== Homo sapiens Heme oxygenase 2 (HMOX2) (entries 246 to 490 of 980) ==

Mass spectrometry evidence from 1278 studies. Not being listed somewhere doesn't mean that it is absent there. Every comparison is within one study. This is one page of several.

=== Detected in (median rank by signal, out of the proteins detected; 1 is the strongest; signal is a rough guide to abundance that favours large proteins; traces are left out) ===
NB1 cells  no. 1600 of 8300 (2 studies, 1100 to 2200)
MOLT-16 cells  no. 1000 of 3400 (1 study)
22Rv1 cells  no. 1300 of 5100 (7 studies, 760 to 3300)
peripheral blood AML blasts  no. 1300 of 5500 (1 study)
MRC-5 cells  no. 1100 of 3500 (1 study)
A375R cells  no. 1300 of 5600 (1 study)
hippocampus  no. 1200 of 4100 (4 studies, 890 to 1400)
LM3 cells  no. 1300 of 5300 (1 study)
type 2 skeletal muscle fibers  no. 790 of 1900 (1 study)
pancreatic stellate cells  no. 1200 of 4200 (1 study)
NBL-S cells  no. 1100 of 3900 (1 study)
SW480 cells  no. 1500 of 6700 (8 studies, middle half 1200 to 1700)
iPSC-derived neural cells  no. 1600 of 8300 (1 study)
WI-38 cells  no. 910 of 2500 (1 study)
HEK293T cells (Homo sapiens with Severe acute respiratory syndrome coronavirus 2)  no. 1300 of 5200 (1 study)
BLM cells  no. 1600 of 7700 (1 study)
retina  no. 1200 of 4100 (2 studies, 880 to 1400)
Panc-1 cells  no. 1400 of 5900 (7 studies, 350 to 2900)
LX-2 cells  no. 1600 of 7300 (2 studies, 1500 to 1600)
hepatic progenitor cells  no. 1100 of 3400 (1 study)
iPSC-derived microglia  no. 1500 of 6700 (2 studies, 1200 to 1800)
HPAF-II cells  no. 950 of 2700 (3 studies, 930 to 990)
MM.1S cells  no. 1400 of 5600 (8 studies, middle half 960 to 2000)
RPE1 cells  no. 1100 of 3700 (4 studies, 830 to 1600)
mature monocyte-derived dendritic cells (Homo sapiens with human herpesvirus 1)  no. 1100 of 3800 (1 study)
Huh7 cells (Homo sapiens with MERS coronavirus)  no. 1500 of 6900 (1 study)
umbilical cord blood  no. 860 of 2200 (1 study)
peripheral blood leukemia cells  no. 1400 of 5600 (3 studies, 1200 to 1800)
dentate gyrus  no. 1300 of 4900 (1 study)
iPSC-derived astrocytes (Homo sapiens with JC polyomavirus)  no. 1600 of 7600 (1 study)
HSMM-C3 cells  no. 1200 of 4100 (1 study)
head and neck squamous cell carcinoma tumor  no. 1800 of 9200 (1 study)
NCI-H929 cells  no. 1700 of 8500 (1 study)
VL-17A cells  no. 1500 of 6100 (1 study)
HPDE cells  no. 940 of 2500 (1 study)
HEL cells  no. 1400 of 5500 (1 study)
dermal microvascular endothelial cells  no. 1500 of 6700 (2 studies, 710 to 2400)
A549-ACE2 cells  no. 1400 of 5700 (3 studies, 570 to 1700)
enteroids  no. 1500 of 6300 (1 study)
brain microvascular endothelial cells  no. 1300 of 4900 (5 studies, 1200 to 1600)
dorsolateral prefrontal cortex  no. 1000 of 2800 (1 study)
SCC61 cells  no. 1100 of 3300 (1 study)
A549 cells (Homo sapiens with Human adenovirus C serotype 5)  no. 1400 of 5600 (1 study)
Ramos cells  no. 1300 of 4500 (5 studies, 820 to 1900)
Mast97 cells  no. 1800 of 8700 (1 study)
SK-HEP-1 cells  no. 1100 of 3600 (1 study)
U2OS cells  no. 1300 of 5000 (19 studies, middle half 1200 to 1600)
SNU-423 cells  no. 1600 of 6600 (1 study)
adipocytes  no. 1200 of 3700 (2 studies, 1100 to 1200)
SKM-1 cells  no. 1500 of 6000 (1 study)
HEK293 Flp-In cells  no. 1800 of 8400 (1 study)
ECRF24 cells  no. 1100 of 3300 (1 study)
tumor pericytes  no. 1400 of 5600 (1 study)
SD-1 cells  no. 1400 of 5700 (1 study)
U1 cells (Homo sapiens with Human immunodeficiency virus 1)  no. 1500 of 6400 (1 study)
thymus  no. 1100 of 3100 (1 study)
lymphoblastoid cells  no. 1200 of 3600 (2 studies, 1100 to 1200)
monocyte-derived mature dendritic cells (Homo sapiens with Human alphaherpesvirus 1)  no. 1200 of 3900 (1 study)
hTERT-BJ-5ta fibroblasts  no. 930 of 2300 (1 study)
U937 cells  no. 1500 of 5800 (5 studies, 1300 to 1600)
HLE-B3 cells  no. 1300 of 4600 (1 study)
differentiated neural progenitor cells  no. 1500 of 5900 (1 study)
cerebellum  no. 1100 of 3500 (4 studies, 1100 to 2300)
AMO-1 cells  no. 1200 of 3900 (2 studies, 1100 to 1300)
NB4 cells  no. 1400 of 4900 (2 studies, 920 to 1800)
neural progenitor cells  no. 1700 of 7300 (3 studies, 890 to 3700)
OE19 cells  no. 1100 of 3200 (1 study)
A549-hACE2 cells (Homo sapiens with Severe acute respiratory syndrome coronavirus 2)  no. 1600 of 6700 (1 study)
trophectoderm stem cells  no. 1100 of 3000 (1 study)
MM6 cells  no. 1500 of 5900 (1 study)
HK-2 cells  no. 1300 of 4600 (2 studies, 1200 to 1500)
hepatic stellate cells  no. 1600 of 6400 (1 study)
HEK293 cells  no. 1500 of 6100 (43 studies, middle half 1300 to 2100)
T cells  no. 1200 of 3700 (5 studies, 860 to 1400)
mature monocyte-derived dendritic cells (Homo sapiens with human herpesvirus 2)  no. 1200 of 3800 (1 study)
NLF cells  no. 1200 of 3600 (1 study)
A549 cells  no. 1500 of 6200 (26 studies, middle half 1300 to 1900)
RD cells (Homo sapiens with Enterovirus A71)  no. 1000 of 2600 (1 study)
SK-OV-3 cells  no. 1300 of 4400 (4 studies, 1100 to 2100)
brown adipocytes  no. 1100 of 3100 (1 study)
Caco-2 cells (Homo sapiens with Severe acute respiratory syndrome coronavirus 2)  no. 1400 of 5100 (4 studies, 1200 to 1600)
A549-hACE2 cells  no. 1600 of 6700 (1 study)
white matter  no. 1000 of 2600 (5 studies, 630 to 1500)
SiHa cells (Homo sapiens with Human papillomavirus type 16)  no. 1200 of 3900 (1 study)
Capan-2 cells  no. 1400 of 4900 (1 study)
hTERT RPE-1 cells  no. 1700 of 7100 (3 studies, 1300 to 1700)
K562 cells  no. 1500 of 6000 (22 studies, middle half 1300 to 2400)
AC16 cells  no. 1600 of 6500 (2 studies, 1100 to 2100)
esophageal epithelium  no. 990 of 2500 (1 study)
frontal cortex  no. 1200 of 3900 (4 studies, 310 to 2400)
T-REx-293 cells  no. 1700 of 7100 (2 studies, 1600 to 1800)
HBLAK cells  no. 980 of 2400 (1 study)
NCI-H1650 cells  no. 1200 of 3300 (1 study)
liver sinusoidal endothelial cells  no. 1700 of 6800 (1 study)
peripheral blood mononuclear cells  no. 1500 of 5900 (5 studies, 1100 to 2200)
iPSC-derived myoblasts  no. 1500 of 5700 (1 study)
iPSC-derived midbrain dopaminergic neurons  no. 1700 of 6800 (2 studies, 1000 to 2300)
NUGC cells  no. 960 of 2200 (1 study)
trophectoderm-like cells  no. 1900 of 8600 (1 study)
HepAD38 cells  no. 1300 of 4400 (1 study)
GAMG cells  no. 1700 of 7000 (2 studies, 1400 to 2000)
DLD-1 cells  no. 1300 of 4200 (8 studies, middle half 1100 to 1400)
A375 cells  no. 1600 of 5900 (14 studies, middle half 1100 to 1900)
monocyte-derived mature dendritic cells (Homo sapiens with Human alphaherpesvirus 2)  no. 1300 of 3900 (1 study)
lentoid bodies  no. 1900 of 8700 (1 study)
glioblastoma tumor  no. 1100 of 3100 (1 study)
DU145 cells  no. 1600 of 6200 (2 studies, 740 to 2500)
T24 cells  no. 1600 of 5700 (3 studies, 950 to 2800)
luminal progenitor cells  no. 1600 of 5800 (1 study)
A549-ACE2 cells (Homo sapiens with Severe acute respiratory syndrome-related coronavirus)  no. 1600 of 5700 (1 study)
EOL-1 cells  no. 1600 of 5900 (1 study)
EA.hy926 cells  no. 1800 of 7900 (2 studies, 1500 to 2100)
stem cell-derived islets  no. 1400 of 4700 (1 study)
diffuse intrinsic pontine glioma cells  no. 1200 of 3300 (1 study)
KBM-7 cells  no. 1800 of 7500 (1 study)
monocyte-derived macrophages  no. 1300 of 3900 (10 studies, middle half 1000 to 1500)
KG-1 cells  no. 1600 of 6000 (1 study)
coronary artery smooth muscle cells  no. 1300 of 3800 (1 study)
SaOS-2 cells  no. 1700 of 7000 (1 study)
KGN cells  no. 1300 of 4100 (3 studies, 1000 to 1600)
Caco-2 cells  no. 1400 of 4500 (5 studies, 990 to 2200)
fibroblasts (Homo sapiens with Human betaherpesvirus 5)  no. 1700 of 6900 (1 study)
SU-DIPGXIII cells  no. 1100 of 2600 (1 study)
PL-21 cells  no. 1600 of 5700 (1 study)
sensorimotor cortex  no. 1200 of 3200 (1 study)
ARPE-19 cells  no. 1700 of 6600 (2 studies, 1600 to 1800)
neuroblastoma cells  no. 1300 of 3800 (1 study)
activated CD4+ T cells  no. 1200 of 3400 (1 study)
JJN-3 cells  no. 1900 of 8400 (1 study)
Ishikawa cells  no. 1600 of 5400 (2 studies, 1500 to 1600)
D283 Med cells  no. 2100 of 9600 (1 study)
microglia  no. 1800 of 7200 (1 study)
KCNR cells  no. 2000 of 8700 (1 study)
B-ALL cells  no. 910 of 1800 (1 study)
leukemic stem/progenitor cells  no. 1900 of 7800 (1 study)
HEK293A cells  no. 1400 of 4400 (1 study)
SeAx cells  no. 1300 of 3500 (1 study)
H4 cells  no. 1500 of 5100 (1 study)
MelJuSo cells  no. 1500 of 5000 (2 studies, 1400 to 1700)
OCI-AML3 cells  no. 1500 of 5100 (2 studies, 1200 to 1800)
left atrium  no. 1600 of 5300 (1 study)
HepG2 cells  no. 1600 of 5800 (21 studies, middle half 1400 to 1700)
ACHN cells  no. 1300 of 3400 (1 study)
LS174T cells  no. 1500 of 4700 (2 studies, 1200 to 1700)
cortical organoids  no. 1500 of 4900 (4 studies, 1500 to 1600)
hippocampal graft (Homo sapiens with Mus musculus)  no. 1900 of 7600 (1 study)
C3A cells  no. 1300 of 3400 (1 study)
monocyte-derived mature dendritic cells  no. 1400 of 3900 (1 study)
HFF-1 cells (Homo sapiens with Human betaherpesvirus 5)  no. 1500 of 5100 (1 study)
induced pluripotent stem cells  no. 1900 of 7300 (17 studies, middle half 1300 to 2200)
NCM460 cells  no. 800 of 1300 (1 study)
HK-2 cells (Homo sapiens with Severe acute respiratory syndrome coronavirus 2)  no. 1400 of 4300 (1 study)
A549 cells (Homo sapiens with Severe acute respiratory syndrome coronavirus 2)  no. 1400 of 4100 (4 studies, 1000 to 1800)
1BR3-hTERT cells  no. 1900 of 7400 (1 study)
DKFZ-BT66 cells  no. 1700 of 5700 (1 study)
SIG-M5 cells  no. 1700 of 5800 (1 study)
lung  no. 1500 of 4700 (7 studies, 1200 to 2800)
MOLM-13 cells  no. 1500 of 4800 (4 studies, 710 to 2300)
MDA-MB-231 cells  no. 1400 of 4200 (35 studies, middle half 1100 to 1700)
amygdala  no. 910 of 1700 (1 study)
pancreatic tumor  no. 1900 of 7600 (3 studies, 1700 to 2800)
skin  no. 1400 of 4100 (6 studies, 1100 to 2700)
Huh7 xenograft tumor (Homo sapiens with Mus musculus)  no. 1500 of 4400 (1 study)
SUM159PT cells  no. 1600 of 5600 (6 studies, 790 to 3700)
interventricular septum  no. 1600 of 5400 (1 study)
cervical squamous cell carcinoma cells  no. 1800 of 6300 (1 study)
A431/CCKBR cells  no. 1300 of 3500 (1 study)
tumor-associated macrophages  no. 1500 of 4700 (2 studies, 540 to 2500)
right ventricle myocardium  no. 1100 of 2600 (1 study)
Huh1 cells  no. 1700 of 5900 (2 studies, 1500 to 1900)
RS4;11 cells  no. 1700 of 5800 (1 study)
mature monocyte-derived dendritic cells  no. 1400 of 3800 (1 study)
olfactory neuroepithelial cells  no. 1200 of 2900 (1 study)
MV4-11 cells  no. 1800 of 6700 (5 studies, 1100 to 2000)
heart  no. 1300 of 3500 (4 studies, 810 to 2800)
MEL202 R625G-DEG cells  no. 2000 of 7900 (1 study)
embryonic stem cells  no. 1900 of 7100 (6 studies, 1100 to 2300)
jejunal enterocytes  no. 1800 of 6200 (1 study)
143B cells  no. 1500 of 4500 (1 study)
RT-112 cells  no. 1100 of 2600 (1 study)
foreskin fibroblasts  no. 1600 of 5100 (2 studies, 1300 to 1900)
type 1 skeletal muscle fibers  no. 990 of 1900 (1 study)
HSB-2 cells  no. 1300 of 3300 (1 study)
breast tumor  no. 1500 of 4100 (7 studies, 770 to 2000)
esophagus  no. 1200 of 2800 (6 studies, 800 to 1900)
T47D cells  no. 1400 of 3800 (7 studies, 1000 to 2000)
brain  no. 1500 of 4500 (4 studies, 1400 to 1800)
PSN1 cells  no. 2200 of 8900 (1 study)
CD34+ bone marrow cells  no. 1500 of 4100 (1 study)
bone marrow stromal stem cells  no. 1400 of 3700 (1 study)
myotubes  no. 1200 of 2500 (3 studies, 270 to 1200)
RERF-LC-KJ cells  no. 1300 of 3300 (1 study)
PC-3 cells  no. 1800 of 5800 (10 studies, middle half 1500 to 2100)
SK-MEL-147 cells  no. 2100 of 8000 (1 study)
OCI-AML5 cells  no. 1800 of 5900 (1 study)
middle temporal gyrus  no. 1300 of 3200 (1 study)
MCF7-TR cells  no. 830 of 1300 (1 study)
Hs 766T cells  no. 1200 of 2700 (1 study)
MIA PaCa-2 cells  no. 1800 of 5600 (10 studies, middle half 1300 to 2200)
LNCaP-abl cells  no. 1000 of 1900 (1 study)
PL45 cells  no. 1200 of 2500 (1 study)
Mono-Mac-6 cells  no. 1800 of 6000 (1 study)
colorectal tumor  no. 1700 of 5100 (4 studies, 1300 to 3000)
stem cell-derived cerebral organoids  no. 1700 of 5600 (1 study)
WM-266-4 cells  no. 1200 of 2500 (1 study)
peripheral blood leukocytes  no. 1500 of 4100 (1 study)
BT-474 cells  no. 1800 of 6100 (3 studies, 1800 to 3000)
H1299 cells  no. 2000 of 7300 (3 studies, 1800 to 2500)
ACH-3P cells  no. 1200 of 2600 (1 study)
DKFZ-BT40 cells  no. 1800 of 5600 (1 study)
CD8+ T cell clones  no. 1300 of 2800 (1 study)
chronic lymphocytic leukemia cells  no. 1500 of 3800 (3 studies, 1400 to 1800)
ileum  no. 1400 of 3500 (1 study)
bone marrow mesenchymal stromal cells  no. 1700 of 4800 (2 studies, 1500 to 1800)
muscle-tendon tissue  no. 1300 of 3000 (1 study)
1411H cells  no. 1100 of 2100 (1 study)
THP-1 macrophages  no. 1700 of 4800 (8 studies, middle half 1500 to 1900)
Ewing sarcoma xenograft tumors (Homo sapiens with Mus musculus)  no. 1800 of 5600 (1 study)
C1R cells  no. 1100 of 2200 (1 study)
CCRF-CEM cells  no. 1400 of 3600 (1 study)
SCaBER cells  no. 1800 of 5400 (1 study)
hESC-derived organoids  no. 2000 of 7200 (1 study)
A2780 cells  no. 1900 of 6100 (4 studies, 1100 to 4700)
high-grade glioma  no. 1600 of 4600 (1 study)
LNCaP AI cells  no. 2000 of 6700 (1 study)
Huh7 cells  no. 2100 of 7300 (10 studies, middle half 1600 to 2300)
neuroepithelial stem cells  no. 1400 of 3200 (1 study)
lung tumor  no. 1700 of 4700 (5 studies, 980 to 2200)
glioblastoma cells  no. 1700 of 5000 (6 studies, 1100 to 4600)
kidney  no. 1500 of 3900 (5 studies, 1300 to 2000)
HFFF2 cells  no. 2000 of 6700 (1 study)
NCI-H2030 cells  no. 1800 of 5600 (2 studies, 1800 to 1900)
melanoma tumor  no. 1300 of 2700 (1 study)
HFFF-TERT fibroblasts (Homo sapiens with Vaccinia virus)  no. 2000 of 6900 (2 studies, 1300 to 2800)
liver  no. 1700 of 4800 (17 studies, middle half 1600 to 2400)
renal proximal tubular epithelial cells (Homo sapiens with BK polyomavirus)  no. 2100 of 7500 (1 study)
monocyte-derived dendritic cells  no. 1100 of 2100 (1 study)
pluripotent stem cell-derived neurons  no. 1600 of 4100 (1 study)
AML cells  no. 1900 of 5800 (4 studies, 1500 to 2200)
CD8+ T cells  no. 1300 of 2800 (2 studies, 780 to 1800)
HFF-1 cells  no. 1700 of 4700 (4 studies, 1500 to 2400)
dermal fibroblasts  no. 1800 of 5300 (10 studies, middle half 1400 to 2200)
HFFF-TERT fibroblasts  no. 2000 of 6900 (2 studies, 1400 to 2700)
neutrophils  no. 1300 of 2900 (5 studies, 1200 to 1700)
SK-MEL-2 cells  no. 2000 of 6600 (1 study)